== Gabarap (Gamma-aminobutyric acid receptor-associated protein), Rattus norvegicus ==

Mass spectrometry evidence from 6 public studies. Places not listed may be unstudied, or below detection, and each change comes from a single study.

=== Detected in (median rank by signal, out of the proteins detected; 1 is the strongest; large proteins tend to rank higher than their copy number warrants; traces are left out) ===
- neurointermediate lobe of pituitary: no. 2600 of 7000 (1 study)
- INS-1 cells: no. 2400 of 5000 (1 study)
- cardiomyocytes: no. 2700 of 5500 (1 study)
- cerebellar white matter: no. 3000 of 4900 (1 study)
- cerebellum molecular layer: no. 3300 of 5100 (1 study)
- heart: no. 4400 of 6700 (1 study)

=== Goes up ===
- ATG5 knockout vs wild type [rat PC12 cells (total cell lysate)]: quantified only in ATG5 KO (n=3)